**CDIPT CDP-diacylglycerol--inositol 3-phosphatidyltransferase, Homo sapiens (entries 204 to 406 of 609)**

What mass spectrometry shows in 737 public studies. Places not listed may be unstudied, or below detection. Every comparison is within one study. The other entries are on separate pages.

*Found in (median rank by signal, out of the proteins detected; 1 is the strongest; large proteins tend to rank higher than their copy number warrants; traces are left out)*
- A375R cells	#2300 of 5600 (1 study)
- kidney cortex	#2100 of 4600 (2 studies, 1900 to 2200)
- skeletal muscle myotubes	#1800 of 3400 (2 studies, 1600 to 1900)
- N/TERT-1 keratinocytes	#2500 of 6900 (1 study)
- sputum	#1500 of 2600 (1 study)
- cortical organoids	#2000 of 4100 (2 studies, 1800 to 2100)
- cancer-associated fibroblasts	#2500 of 6700 (2 studies, 1000 to 4000)
- SNU-387 cells	#2400 of 6300 (2 studies, 1800 to 3100)
- SW620 cells	#2500 of 6700 (2 studies, 1500 to 3500)
- prostate cancer cells	#2800 of 8400 (2 studies, 2500 to 3100)
- podocytes	#1600 of 2700 (2 studies, 1400 to 1800)
- CD8+ T cells	#1700 of 2900 (1 study)
- MDA-MB-231 cells	#2400 of 5900 (12 studies, middle half 2000 to 3400)
- OVSAHO cells	#2200 of 5000 (1 study)
- ovarian carcinoma	#2100 of 4400 (1 study)
- honeycomb cyst airway	#1800 of 3500 (1 study)
- colon submucosa/wall	#1700 of 3000 (1 study)
- hepatocyte spheroids	#1800 of 3200 (1 study)
- embryonic stem cells	#2700 of 7200 (3 studies, 1600 to 4800)
- cardiac fibroblasts	#2000 of 3900 (1 study)
- infrarenal aorta	#1500 of 2300 (1 study)
- A549 cells (Homo sapiens with Influenza A virus)	#2900 of 8600 (3 studies, 1900 to 3500)
- SaOS-2 cells	#2600 of 7000 (1 study)
- HCC1937 cells	#2000 of 4100 (1 study)
- epithelium overlying fibroblastic foci	#1600 of 2500 (1 study)
- placental villi (Homo sapiens with Zika virus)	#1800 of 3200 (1 study)
- cultured adipocytes	#2500 of 6000 (1 study)
- cytotrophoblast progenitor cells	#1700 of 2900 (1 study)
- liver	#2200 of 4900 (13 studies, middle half 1700 to 2700)
- coronary artery endothelial cells	#2200 of 4800 (1 study)
- myotubes	#2200 of 4800 (1 study)
- skeletal muscle	#2100 of 4200 (3 studies, 1700 to 2100)
- MEG-01 cells	#2800 of 7300 (2 studies, 1800 to 3700)
- GSC456 glioblastoma stem cells	#2700 of 7000 (1 study)
- Ishikawa cells	#2400 of 5400 (2 studies, 2000 to 2700)
- CD4+CCR6+ T cells	#2300 of 5000 (1 study)
- SK-N-BE(2)-C cells	#2200 of 4700 (1 study)
- colorectal tumor	#3300 of 10000 (1 study)
- conventional CD4+ T cells	#1800 of 3000 (1 study)
- pancreatic duct-like organoids	#2100 of 4200 (1 study)
- monocyte-derived mature dendritic cells	#2000 of 3800 (1 study)
- BJ fibroblasts	#1600 of 2500 (1 study)
- pericytes	#2700 of 6500 (1 study)
- SK-OV-3 cells	#2300 of 4900 (2 studies, 2200 to 2500)
- H460 cells	#2700 of 6500 (1 study)
- iPSC-derived cardiomyocyte differentiation culture	#2200 of 4400 (1 study)
- regulatory T cells	#1800 of 3100 (1 study)
- A375 cells	#2700 of 6400 (8 studies, middle half 2200 to 3400)
- cardiac organoids	#2400 of 5200 (2 studies, 1900 to 2900)
- skin	#2100 of 4100 (6 studies, 1000 to 2500)
- fibroblastic foci	#1700 of 2700 (1 study)
- Jurkat cells	#2900 of 7500 (6 studies, 1200 to 5800)
- MDA-MB-415 cells	#2100 of 4000 (1 study)
- iris	#1800 of 2800 (1 study)
- pancreatic stroma	#2400 of 5300 (1 study)
- HEK293A cells	#2200 of 4400 (1 study)
- iPSC-derived podocytes	#2000 of 3400 (1 study)
- keratinocytes	#2200 of 4400 (2 studies, 1900 to 2600)
- DLD-1 cells	#3000 of 7800 (4 studies, 2300 to 4600)
- pancreatic ductal adenocarcinoma xenograft (Homo sapiens with Mus musculus)	#1800 of 2800 (1 study)
- foreskin fibroblasts	#2400 of 5100 (2 studies, 1800 to 3100)
- tumor pericytes	#2600 of 5600 (1 study)
- OVCAR-3 cells	#3200 of 8700 (2 studies, 1800 to 4600)
- JHOC-5 cells	#2800 of 6900 (2 studies, 2700 to 3000)
- glioblastoma stem cells	#2000 of 3400 (1 study)
- TT cells	#3100 of 8100 (1 study)
- THP-1 cells	#2700 of 6000 (7 studies, 920 to 3500)
- CD3+ T cells	#1900 of 3100 (1 study)
- IGROV1 cells	#2500 of 5200 (1 study)
- KM12 cells	#2600 of 5500 (2 studies, 2200 to 2900)
- SK-MEL-28 cells	#3600 of 11000 (1 study)
- LS1034 cells	#3100 of 7900 (1 study)
- HCT116 cells	#3000 of 7300 (12 studies, middle half 2900 to 4000)
- organotypic epidermis	#2800 of 6700 (1 study)
- ChiPS4 cells	#2200 of 3900 (1 study)
- MKL-1 cells (Homo sapiens with Merkel cell polyomavirus)	#2200 of 3900 (1 study)
- HFF-1 cells (Homo sapiens with Monkeypox virus)	#1900 of 3000 (1 study)
- urothelial tumoroids	#2200 of 3800 (1 study)
- meibomian gland carcinoma cells	#2200 of 3800 (1 study)
- 22Rv1 cells	#2500 of 5100 (4 studies, 2000 to 3500)
- stem cell-derived cardiomyocyte aggregates	#2200 of 4000 (1 study)
- SEM cells	#3200 of 8100 (1 study)
- SK-N-BE(2) cells (Homo sapiens with Human alphaherpesvirus 3)	#2700 of 5600 (1 study)
- olfactory neuroepithelial cells	#1900 of 2900 (1 study)
- pancreatic tumor	#3300 of 8200 (2 studies, 2400 to 4100)
- pericytes (Homo sapiens with Human immunodeficiency virus 1 with Severe acute respiratory syndrome coronavirus 2)	#2900 of 6500 (1 study)
- internal thoracic artery endothelial cells	#2000 of 3000 (1 study)
- epidermal keratinocytes	#2100 of 3400 (2 studies, 1800 to 2400)
- T cells	#2400 of 4400 (5 studies, 1700 to 2800)
- Caco-2 cells (Homo sapiens with Severe acute respiratory syndrome coronavirus 2)	#3100 of 7400 (1 study)
- NB1 cells	#3300 of 8300 (2 studies, 2300 to 4300)
- HFF cells infected with parasites (Toxoplasma gondii with Homo sapiens)	#2300 of 4000 (1 study)
- VCaP cells	#2900 of 6300 (2 studies, 2100 to 3700)
- NCI-H838 cells	#2100 of 3100 (1 study)
- pancreatic neuroendocrine neoplasm	#3100 of 7000 (1 study)
- colorectal adenoma	#2600 of 5200 (2 studies, 2400 to 2900)
- HSMM-C3 cells	#2400 of 4100 (1 study)
- glioma stem cells	#3100 of 7000 (1 study)
- peripheral blood AML blasts	#2700 of 5500 (1 study)
- adipose tissue mast cells	#2000 of 3000 (1 study)
- SH-SY5Y cells	#3400 of 8400 (9 studies, middle half 2100 to 4000)
- osteoblasts	#3100 of 7100 (1 study)
- pericytes (Homo sapiens with Severe acute respiratory syndrome coronavirus 2)	#3000 of 6500 (1 study)
- bone marrow mesenchymal stem cells	#2800 of 5500 (2 studies, 2100 to 3400)
- WaGa cells (Homo sapiens with Merkel cell polyomavirus)	#2400 of 4200 (1 study)
- H1299 cells	#3200 of 7300 (3 studies, 2700 to 3400)
- colon goblet cells	#3100 of 6800 (1 study)
- LP-1 cells	#3400 of 8100 (1 study)
- gastric cancer cell lines	#3300 of 7500 (1 study)
- PNT1A cells	#2700 of 5300 (1 study)
- RH36 cells	#2500 of 4300 (1 study)
- induced pluripotent stem cells	#3300 of 7700 (12 studies, middle half 1900 to 4100)
- induced hepatocytes	#2900 of 5900 (1 study)
- RD cells	#3300 of 7700 (2 studies, 2900 to 3800)
- transplanted colon organoids	#2600 of 4700 (1 study)
- carotid atherosclerotic plaque	#2500 of 4400 (1 study)
- Huh7 cells	#3300 of 7400 (9 studies, middle half 1500 to 3900)
- colon mucosa	#2700 of 4900 (1 study)
- granulosa cells	#2800 of 5200 (2 studies, 2500 to 3100)
- A549 cells (Homo sapiens with Influenza B virus)	#2800 of 5300 (1 study)
- Ramos cells	#2500 of 4200 (1 study)
- Panc-1 cells	#3400 of 7500 (4 studies, 2100 to 5000)
- prefrontal cortex	#3600 of 8500 (1 study)
- LNCaP AI cells	#3200 of 6700 (1 study)
- aortic smooth muscle cells	#2800 of 5300 (1 study)
- Caco-2 cells	#2500 of 4000 (4 studies, 800 to 3200)
- HMy2.C1R cells	#3400 of 7700 (1 study)
- H441 cells	#3500 of 7700 (2 studies, 1900 to 5000)
- ARPE-19 cells	#3200 of 6600 (2 studies, 1400 to 5000)
- OV231 cells	#3300 of 7200 (1 study)
- stratum corneum	#2300 of 3500 (1 study)
- premotor cortex	#2400 of 3700 (1 study)
- astrocytes	#2700 of 4800 (2 studies, 2100 to 3300)
- HCT-15 cells	#2900 of 5400 (1 study)
- OPM-2 cells	#3600 of 8100 (1 study)
- OMM2.3 cells	#2300 of 3300 (1 study)
- urothelial tumor cells	#2400 of 3700 (1 study)
- K562 cells	#3300 of 7000 (9 studies, middle half 2500 to 3800)
- PSN1 cells	#3800 of 8900 (1 study)
- 1321N1 cells	#4200 of 11000 (1 study)
- frontal cortex	#3000 of 5500 (2 studies, 2300 to 3700)
- stem cell-derived islets	#2800 of 4700 (1 study)
- melanoma	#3500 of 7300 (3 studies, 2000 to 4600)
- A549-ACE2 cells (Homo sapiens with Severe acute respiratory syndrome coronavirus 2)	#3100 of 6000 (2 studies, 2800 to 3500)
- substantia nigra	#2900 of 5200 (1 study)
- MelJuso cells	#2400 of 3400 (1 study)
- peripheral blood leukemia cells	#3100 of 5600 (3 studies, 2900 to 3700)
- hESC-derived organoids	#3500 of 7200 (1 study)
- bladder cancer cell lines	#2900 of 4900 (1 study)
- U2OS cells	#3500 of 7100 (6 studies, 1900 to 4900)
- GAMG cells	#3400 of 6600 (1 study)
- NB4 cells	#2600 of 3800 (1 study)
- Flp-In T-REx 293 cells	#3800 of 8300 (1 study)
- osteosarcoma cells	#3500 of 7100 (1 study)
- 2-cell embryo	#3300 of 6100 (1 study)
- SW1463 cells	#3900 of 8600 (1 study)
- Huh7 xenograft tumor (Homo sapiens with Mus musculus)	#2800 of 4400 (1 study)
- 143B cells	#2800 of 4500 (1 study)
- HL-60 cells	#3200 of 5500 (2 studies, 2500 to 3800)
- A549-ACE2 cells	#3300 of 6000 (2 studies, 2800 to 3700)
- neuroblastoma cells	#2600 of 3800 (1 study)
- MAST109 cells	#4000 of 8700 (1 study)
- Huh7 cells (Homo sapiens with MERS coronavirus)	#3600 of 6900 (1 study)
- kidney tubular epithelial cells	#4100 of 9200 (1 study)
- Huh7 cells (Homo sapiens with Severe acute respiratory syndrome coronavirus 2)	#3800 of 7600 (1 study)
- rectal cancer	#2700 of 4000 (1 study)
- KCNR cells	#4100 of 8700 (1 study)
- CD8+ CAR-T cells	#3500 of 6400 (1 study)
- pancreatic cancer cells	#3500 of 6300 (3 studies, 1400 to 4400)
- 293T cells	#3800 of 7600 (1 study)
- MIA PaCa-2 cells	#3700 of 6800 (3 studies, 3600 to 4100)
- HPAF-II cells	#3100 of 4900 (1 study)
- 293T cells (Homo sapiens with Severe acute respiratory syndrome coronavirus 2)	#3900 of 7600 (1 study)
- dermal lymphatic endothelial cells	#3000 of 4600 (1 study)
- brain microvascular endothelial cells	#3600 of 6500 (2 studies, 3600 to 3700)
- dermal microvascular endothelial cells	#3700 of 6700 (2 studies, 3000 to 4300)
- iPSC-derived midbrain progenitor cells	#3700 of 6700 (1 study)
- A2780 cells	#3600 of 6300 (2 studies, 3100 to 4000)
- HEL cells	#3300 of 5500 (1 study)
- Hs 578T cells	#3400 of 5800 (1 study)
- A-498 cells	#3900 of 7400 (1 study)
- enteroids	#3600 of 6300 (1 study)
- testis	#3500 of 5700 (1 study)
- midbrain organoids	#3700 of 6300 (1 study)
- astrocytes (Homo sapiens with Severe acute respiratory syndrome coronavirus 2)	#3500 of 5600 (1 study)
- NCI-H1568 cells	#3900 of 7200 (1 study)
- sperm	#3300 of 5000 (4 studies, 2400 to 3400)
- telencephalic organoids	#3600 of 5900 (1 study)
- Mast97 cells	#4400 of 8700 (1 study)
- RKO cells	#4000 of 7300 (1 study)
- A673 cells	#3600 of 5900 (2 studies, 3300 to 3900)
- BT-20 cells	#3700 of 6000 (2 studies, 1900 to 5400)
- iPSC-derived cardiac cells	#3900 of 6800 (1 study)
- naive T cells	#3500 of 5400 (1 study)
- iPSC-derived cortical neurons	#3500 of 5500 (2 studies, 2900 to 4100)
- EGI-1 cells	#3600 of 5800 (1 study)
- COR-L24 cells	#4400 of 8500 (1 study)
- RCC4 cells	#3800 of 6300 (1 study)
- kidney tubulointerstitium	#4000 of 6800 (1 study)
- DKFZ-BT66 cells	#3600 of 5700 (1 study)
- U1 cells (Homo sapiens with Human immunodeficiency virus 1)	#3900 of 6400 (1 study)
- synovial membrane	#4000 of 7000 (1 study)
- KYSE-270 cells	#4400 of 8300 (1 study)